Uncharacterized protein C9orf40 (C9orf40) in Homo sapiens

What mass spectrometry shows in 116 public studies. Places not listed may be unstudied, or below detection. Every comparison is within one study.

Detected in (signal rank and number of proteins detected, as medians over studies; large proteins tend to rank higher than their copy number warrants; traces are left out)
  red blood cells: no. 300 of 760 (3 studies, 240 to 360)
  thrombus: no. 720 of 2300 (1 study)
  reticulocytes: no. 520 of 1200 (1 study)
  sonicate fluid: no. 620 of 1000 (1 study)
  bone marrow reticulocytes: no. 840 of 1700 (1 study)
  skull: no. 1500 of 5100 (1 study)
  jejunal enterocytes: no. 1800 of 6200 (1 study)
  germinal vesicle oocytes: no. 2400 of 6000 (1 study)
  synovial fibroblasts: no. 1500 of 2200 (1 study)
  jejunal mucosa: no. 2600 of 6400 (1 study)
  BeWo b30 cells: no. 2100 of 4000 (1 study)
  vertebra: no. 2500 of 5700 (1 study)
  H460 cells: no. 2800 of 6500 (1 study)
  MOLT-4 cells: no. 2800 of 5000 (1 study)
  HEK293T cells: no. 3200 of 6400 (9 studies, middle half 2800 to 4200)
  143B cells: no. 2800 of 4500 (1 study)
  Jurkat cells: no. 3600 of 7700 (3 studies, 3000 to 5300)
  lymphoma cell lines: no. 4000 of 9100 (1 study)
  Kasumi-1 cells: no. 2900 of 4500 (1 study)
  H1299 cells: no. 3400 of 5900 (2 studies, 2700 to 4000)
  skull bone marrow: no. 2900 of 4300 (1 study)
  prostate cancer cells: no. 4400 of 9600 (1 study)
  pelvis: no. 3300 of 5400 (1 study)
  colon organoids: no. 3900 of 6800 (1 study)
  HEK293 cells: no. 4000 of 7100 (7 studies, 3500 to 5500)
  blastocyst: no. 3600 of 5800 (1 study)
  HEL cells: no. 3600 of 5500 (1 study)
  THP-1 cells: no. 3900 of 6300 (2 studies, 3500 to 4300)
  EBC-1 cells: no. 4100 of 7100 (1 study)
  SK-MEL-2 cells: no. 4000 of 6600 (1 study)
  Huh7 cells: no. 4000 of 6200 (1 study)
  cancer cell lines: no. 4200 of 6900 (2 studies, 4200 to 4300)
  testis: no. 3900 of 5700 (1 study)
  HT-1080 cells: no. 4900 of 8900 (1 study)
  SEM cells: no. 4700 of 8100 (1 study)
  A2780 cells: no. 4500 of 7600 (2 studies, 4300 to 4800)
  U937 cells: no. 4600 of 7300 (1 study)
  U1 cells (Homo sapiens with Human immunodeficiency virus 1): no. 4300 of 6400 (1 study)
  induced pluripotent stem cells: no. 5200 of 8700 (2 studies, 4000 to 6300)
  K562 cells: no. 5000 of 8200 (3 studies, 2300 to 5200)
  OCI-Ly1 cells: no. 5000 of 7900 (1 study)
  MEG-01 cells: no. 4800 of 7400 (1 study)
  MV4-11 cells: no. 4700 of 6900 (2 studies, 2800 to 6600)
  HCT116 cells: no. 5100 of 8100 (4 studies, 3100 to 7500)
  KYSE-270 cells: no. 5200 of 8300 (1 study)
  PANC-1 cells: no. 5300 of 8600 (1 study)
  fibroblasts: no. 4700 of 6800 (1 study)
  fibroblasts (Homo sapiens with Human betaherpesvirus 5): no. 4800 of 6900 (1 study)
  T-ALL cells: no. 5100 of 7500 (1 study)
  DAOY cells: no. 4900 of 7000 (1 study)
  HEK293 Flp-In cells: no. 5600 of 8400 (1 study)
  MDA-MB-231 cells: no. 5700 of 8500 (2 studies, 5200 to 6100)
  T-REx-293 cells: no. 5900 of 8900 (1 study)
  DLD-1 cells: no. 6000 of 9300 (2 studies, 5700 to 6300)
  SW1463 cells: no. 5900 of 8600 (1 study)

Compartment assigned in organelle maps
  cytosol: HEK293 cells, A549 cells
  nucleosol: HCC827 cells

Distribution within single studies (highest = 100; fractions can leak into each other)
  haematopoietic and lymphoid cancer cell lines 100, prostate cancer cell lines 42, large intestine cancer cell lines 40, liver cancer cell lines 36, down to biliary tract cancer cell lines 12
  BT-549 cells 100, HCC1187 cells 92, HCC1937 cells 77, HCC1954 cells 77, down to HCC1569 cells 48
  SUM149PT cells 100, MDA-MB-157 cells 84, BT-20 cells 82, CAL-51 cells 77, down to HCC1419 cells 47
  HEK293T cells 100, Jurkat cells 81, CAL-33 cells 47, SK-N-AS cells 44
  skull 100, vertebra 42, pelvis 41
  red blood cells 100, reticulocytes 39, bone marrow reticulocytes 24

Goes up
  EBV infection (4 days) vs uninfected, in primary B cells isolated from human peripheral blood and cultured: 2.8-fold (n=3)
  EBV infection (7 days) vs uninfected, in primary B cells isolated from human peripheral blood and cultured: 2.2-fold (n=3)
  orthochromatic stage vs polychromatophilic stage, in FACS-sorted erythroid cells from in vitro differentiation of human CD34+ hematopoietic stem and progenitor cells: 1.5-fold (n=4)
  indisulam (24 h) vs DMSO, in human HCT116 cells: 2.8-fold (n=6)
  hypoxia (1% O2, 1 week) vs normoxia (21% O2), in human HEK293 wild-type cells: 1.7-fold (n=3)
  HBO1 overexpression vs empty vector, in human HEK293T cells: quantified only in HBO1 overexpression (n=3)
  PRMT6 knockout vs none, both in JMJD5 knockout cells, in human HepG2 cells: 1.6-fold (n=3)
  day 1 vs day 0 of neuronal differentiation, in H9 human embryonic stem cells differentiating into induced neurons by NGN2 induction: 2.7-fold (n=2)
  day 2 vs day 0 of neuronal differentiation, in H9 human embryonic stem cells differentiating into induced neurons by NGN2 induction: 3.6-fold (n=2)
  day 4 vs day 0 of neuronal differentiation, in H9 human embryonic stem cells differentiating into induced neurons by NGN2 induction: 2.6-fold (n=2)
  day 6 vs day 0 of neuronal differentiation, in H9 human embryonic stem cells differentiating into induced neurons by NGN2 induction: 2.8-fold (n=2); this study has 3 more such comparisons
  imatinib-resistant ImR vs parental K562, both drug-free, in human K562 chronic myeloid leukemia cells and their imatinib-resistant derivative ImR: 1.4-fold (n=4)
  erythrocytes vs circulating reticulocytes, in human erythrocytes isolated from peripheral blood vs human circulating reticulocytes isolated from peripheral blood: 2.5-fold (n=4)
  2 days after wounding vs 1 day after wounding, in full-thickness skin biopsies from leg wounds of healthy older adults: 1.7-fold (n=14)
  4 days vs 0 min of differentiation, in human pluripotent stem cells differentiating into cerebral organoids: 2.5-fold (n=4)
  8 days vs 0 min of differentiation, in human pluripotent stem cells differentiating into cerebral organoids: 1.9-fold (n=4)
  temozolomide for 6 days vs untreated, in human U251 glioblastoma cells under continuous temozolomide treatment: 1.8-fold (n=5)

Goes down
  6 Gy irradiation (48 h) vs untreated, in PBRM1 knockout cells, in human 1BR3-hTERT immortalized fibroblasts: 1.9-fold (n=2)
  vemurafenib (24 h) vs untreated, in human A375 melanoma cells: 1.7-fold (n=3)
  A. baumannii outer membrane vesicles (100 μg/ml, 3 h) vs PBS, in human A549 lung epithelial cells: 1.5-fold (n=5)
  covalent PIN1 inhibitor CL41 vs DMSO, in cultured human cells: 1.5-fold (n=2)
  FBL knockdown vs scrambled control, 96 h, in cultured human cells: 1.4-fold (n=3)
  TGFB1 (10 ng/mL, 48 h) vs untreated, in human HCCLM3 hepatocellular carcinoma cells: quantified only in untreated (n=3)
  ATP5PD knockout vs wild type, in human HEK293T cells: 1.7-fold (n=3)
  MLN4924 vs DMSO in complete medium, in human HEK293T cells: 1.6-fold (n=4)
  day 11 of differentiation vs day 0 iPSCs, in human Ff-I01 iPSCs differentiated into hepatocyte-like cells in 2D culture: 2-fold (n=3)
  day 13 of differentiation vs day 0 iPSCs, in human Ff-I01 iPSCs differentiated into hepatocyte-like cells in 2D culture: 3-fold (n=3)
  day 17 of differentiation vs day 0 iPSCs, in human Ff-I01 iPSCs differentiated into hepatocyte-like cells in 2D culture: 5.5-fold (n=2)
  day 21 of differentiation vs day 0 iPSCs, in human Ff-I01 iPSCs differentiated into hepatocyte-like cells in 2D culture: 3.7-fold (n=3)
  long-term estrogen deprivation vs parental regular medium, in human MCF7 breast cancer cells: 1.8-fold (n=3)
  CD44 siRNA knockdown vs control, in human MDA-MB-231 breast cancer cells: 1.5-fold (n=3)
  palbociclib (7 days) vs DMSO, in serum-containing medium, in human MDA-MB-231 breast cancer cells: 2-fold (n=2)
  palbociclib (7 days) vs DMSO, serum-free medium for the last 24 h, in human MDA-MB-231 breast cancer cells: 1.7-fold (n=3)
  sotorasib (3 days) vs DMSO, in human pancreatic ductal adenocarcinoma cells: 1.8-fold (n=3)
  β-boswellic acid (50 µM, 48 h) vs untreated, in human PC-3 prostate cancer cells: 1.6-fold (n=3)
  day 3 vs day 0 of neuronal induction, 2D culture, in human ReNcell neural stem cells differentiated into neurons: 2-fold (n=2)
  day 8 vs day 0 of neuronal induction, 2D culture, in human ReNcell neural stem cells differentiated into neurons: 2.4-fold (n=2)
  day 18 vs day 0 of neuronal induction, 2D culture, in human ReNcell neural stem cells differentiated into neurons: 1.5-fold (n=2)
  day 3 vs day 0 of neuronal induction, 3D culture, in human ReNcell neural stem cells differentiated into neurons: 1.5-fold (n=2); this study has 2 more such comparisons
  DOT1L inhibitor plus EZH2 inhibitor vs DMSO, in human SU-DHL-6 diffuse large B cell lymphoma cells: 1.5-fold (n=4)
  SW620 vs SW480 cells, in human SW620 colorectal adenocarcinoma cells vs human SW480 colorectal adenocarcinoma cells: 1.4-fold (n=3)
  DON vs untreated, in human U1 promonocytic cells latently infected with HIV-1: 1.5-fold (n=3)
  Nutlin-3a (24 h) vs DMSO, in parental cells, in human U2OS osteosarcoma cells: 1.7-fold (n=10)
  Nutlin-3a (24 h) vs DMSO, in RFX7 knock-out cells, in human U2OS osteosarcoma cells: 1.7-fold (n=10)
  DON vs untreated, in human U937 promonocytic cells: 1.5-fold (n=3)
  DON plus prostratin vs untreated, in human U937 promonocytic cells: 1.4-fold (n=3)
  etoposide-resistant WERI-ETOR vs parental WERI-RB1, in human WERI-RB1 retinoblastoma cells: 1.8-fold (n=5)

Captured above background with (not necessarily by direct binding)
  Af1521 beads vs empty beads, with wild-type PARP14 expressed, in Af1521 macrodomain pull-downs from human HEK293T cells expressing YFP-PARP14 vs empty control-bead pull-downs from human HEK293T cells expressing YFP-PARP14: quantified only in WT Af1521 (n=5, technical repeats)

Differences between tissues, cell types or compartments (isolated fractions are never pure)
  PC3 vs 22RV1 cells, both vehicle controls in full medium, in Homo sapiens: 9.6-fold lower (n=2)
  skull vs pelvis, in Homo sapiens: 2.1-fold higher (n=15)
  skull vs vertebra, in Homo sapiens: 2.1-fold higher (n=15)

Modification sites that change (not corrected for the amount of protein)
  S69 phosphorylation (Q8IXQ3): SARS-CoV-2 infection (24 h) vs mock, in human A549-ACE2 cells: 1.9-fold lower (n=3)
  S69 phosphorylation (Q8IXQ3): orthochromatic stage vs polychromatophilic stage, in FACS-sorted erythroid cells from in vitro differentiation of human CD34+ hematopoietic stem and progenitor cells: 6.9-fold lower (n=4)
  S69 phosphorylation (Q8IXQ3): MRTX1257 (24 h) vs DMSO, in human NCI-H358 lung cancer cells: 1.6-fold lower (n=4)
  S69 phosphorylation (Q8IXQ3): MRTX1257 (24 h) vs DMSO, in human MIA PaCa-2 pancreatic cancer cells: 1.8-fold lower (n=4)
  S69 phosphorylation (Q8IXQ3): vvDD-IL2 vaccinia virus infection vs mock, in human PANC-1 pancreatic carcinoma cells: 1.6-fold lower (n=4)
  S69 phosphorylation (Q8IXQ3): copanlisib plus subasumstat (24 h) vs vehicle control (24 h), in human pancreatic ductal adenocarcinoma cells: 1.9-fold lower (n=3)
  S69 phosphorylation (Q8IXQ3): 10 µM ALGERNON (72 h) vs untreated, in human U251 glioblastoma cells: 1.6-fold higher (n=4)
  S76 phosphorylation (Q8IXQ3): 30 min anti-IgM stimulation vs unstimulated, both with DMSO solvent, in human BL-2 Burkitt lymphoma cells: 1.6-fold higher (n=2)
  S76 phosphorylation (Q8IXQ3): MRTX1257 (24 h) vs DMSO, in human NCI-H358 lung cancer cells: 2.2-fold lower (n=4)
  S76 phosphorylation (Q8IXQ3): MRTX1257 (24 h) vs DMSO, in human MIA PaCa-2 pancreatic cancer cells: 1.4-fold lower (n=4)
  S76 phosphorylation (Q8IXQ3): okadaic acid vs untreated, in human retinal pigment epithelial cells: 1.3-fold lower (n=3)
  S76 phosphorylation (Q8IXQ3): DYRK1B-SFB overexpression (doxycycline, 36 h) vs DYRK1B control line, in human RPE1 epithelial cells: 1.6-fold lower (n=2)
  S76 phosphorylation (Q8IXQ3): kinase-dead DYRK1A(K188R)-SFB vs wild-type DYRK1A-SFB overexpression, in human RPE-1 retinal pigment epithelial cells: 2.3-fold higher (n=4)
  S76 phosphorylation (Q8IXQ3): 8 days vs 0 min of differentiation, in human pluripotent stem cells differentiating into cerebral organoids: 1.5-fold higher (n=4)